**Protein AF-10 (Mllt10), Mus musculus [O54826]**

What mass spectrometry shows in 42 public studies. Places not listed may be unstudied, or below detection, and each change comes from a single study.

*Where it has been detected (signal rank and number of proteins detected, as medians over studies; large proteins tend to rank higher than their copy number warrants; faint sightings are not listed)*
• round spermatids: rank 1000 of 6100 (2 studies, 540 to 1500)
• 1-cell embryo: rank 980 of 2500 (1 study)
• testis: rank 1900 of 5500 (6 studies, 1500 to 5900)
• spermatocytes: rank 2200 of 7000 (1 study)
• CGR8 cells: rank 2100 of 6000 (1 study)
• oocytes: rank 1400 of 2400 (2 studies, 670 to 2200)
• posterior presomitic mesoderm: rank 2500 of 7400 (1 study)
• ML-1 cells: rank 3000 of 7000 (1 study)
• MII oocytes: rank 2900 of 5200 (3 studies, 1500 to 3100)
• late 1-cell embryo: rank 3100 of 5200 (2 studies, 3000 to 3100)
• anterior presomitic mesoderm: rank 3700 of 7500 (1 study)
• blood progenitor cells: rank 4100 of 8300 (1 study)
• MH22a cells: rank 3700 of 6300 (1 study)
• embryonic stem cells: rank 3900 of 6700 (6 studies, 3200 to 5500)
• somites: rank 4200 of 7500 (1 study)
• spermatogonia: rank 4200 of 7300 (1 study)
• IMG microglial cells: rank 4400 of 7800 (2 studies, 3200 to 5600)
• Th2 cells: rank 4500 of 7100 (1 study)
• CD8+ T cells: rank 4500 of 6800 (1 study)
• embryonic fibroblasts: rank 5200 of 7700 (3 studies, 2900 to 5300)

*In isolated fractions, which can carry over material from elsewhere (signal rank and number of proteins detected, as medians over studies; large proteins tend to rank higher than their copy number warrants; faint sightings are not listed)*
• pachytene/diplotene/diakinesis spermatocytes, chromatin: rank 320 of 2000 (1 study)

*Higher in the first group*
• primary B cells from mouse lymph nodes; activated vs naive: quantified only in Activated control (n=3)
• B cells purified from lymph nodes of adult C57BL/6 mice; anti-CD40 (40 h) vs naive: quantified only in CD40 (n=3)
• B cells purified from lymph nodes of adult C57BL/6 mice; anti-CD40 + IL-4 (40 h) vs naive: quantified only in CD40 + IL-4 (n=3)
• B cells purified from lymph nodes of adult C57BL/6 mice; anti-IgM (40 h) vs naive: quantified only in IgM (n=3)
• B cells purified from lymph nodes of adult C57BL/6 mice; anti-IgM + anti-CD40 (40 h) vs naive: quantified only in IgM + CD40 (n=3); this study has 2 more such comparisons
• EpCAM+ colonic epithelial cells sorted from distal colon of C57BL/6 mice; wild-type C. rodentium-attached cells (6 dpi) vs uninfected: 1.5x (n=3)
• EpCAM+ colonic epithelial cells sorted from distal colon of C57BL/6 mice; CRM12 C. rodentium-attached cells (6 dpi) vs uninfected: 1.6x (n=3)
• chromatin purified by SPACE from 46C mouse embryonic stem cells; 2i + LIF medium vs serum + LIF medium: 2.6x (n=2)
• mouse E14 embryonic stem cells; mTOR inhibitor (48 h) vs untreated: 1.7x (n=3)
• intestinal epithelial cells isolated from the colon of mice; wild-type Citrobacter rodentium infection vs uninfected: 1.5x (n=2)
• sorted male germ cells from mouse testis; early pachytene vs zygotene spermatocytes: 1.7x (n=3)
• sorted male germ cells from mouse testis; early diplotene vs late pachytene spermatocytes: 1.6x (n=3)

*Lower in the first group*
• CD19+ B cells sorted from lymph nodes of adult C57BL/6 mice; LPS and IL-4 (24 h) vs naive: 2.3x (n=3)
• splenic CD23+ B cells from mice, purified and stimulated in vitro; TLR9 ligand added vs none, in wild-type B cells stimulated with anti-IgM and anti-CD40: 1.4x (n=4)
• mouse embryonic fibroblasts and early iPSC colonies during reprogramming with Yamanaka factors; day 3 vs day 0 of reprogramming, wild-type: 1.6x (n=3)
• kidney of C57BL/6J mice; 4 weeks vs 1 week of age: 2x (n=10)
• mouse oocytes and preimplantation embryos; late 2-cell embryo vs late 1-cell embryo: 2.1x (n=3)
• sorted male germ cells from mouse testis; round spermatids vs late diplotene spermatocytes: 1.6x (n=3)
• spleen of C57BL/6J mice; 4 weeks vs 1 week of age: 1.7x (n=10)

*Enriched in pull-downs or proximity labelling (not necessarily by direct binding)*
• anti-FLAG pull-downs from testis nuclear extracts of adult mice; Flag-EZH1 pull-down vs untagged control: quantified only in EZH1-Flag (n=3)

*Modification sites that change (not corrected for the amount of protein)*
• S499 phosphorylation (O54826): mouse embryonic stem cells (E14TG2a) differentiated towards epiblast-like cells; 72 h of epiblast-like cell induction vs untreated: 2.3x lower (n=4)
• S688 phosphorylation (O54826): mouse 3T3-L1 adipocytes differentiated in culture; dexamethasone vs untreated, both unstimulated: 1.7x higher (n=4)
• S688 phosphorylation (O54826): mouse embryonic stem cells (E14TG2a) differentiated towards epiblast-like cells; 72 h of epiblast-like cell induction vs untreated: 1.8x lower (n=4)
• S691 phosphorylation (O54826): mouse 3T3-L1 adipocytes differentiated in culture; chronic insulin vs untreated, both insulin-stimulated: 1.6x higher (n=4)
• S691 phosphorylation (O54826): mouse 3T3-L1 adipocytes differentiated in culture; dexamethasone vs untreated, both unstimulated: 1.5x higher (n=4)
• S691 phosphorylation (O54826): mouse Ba/F3 pro-B cells expressing JAK2; JAK2 V617F vs wild-type JAK2, both untreated: 1.5x lower (n=4)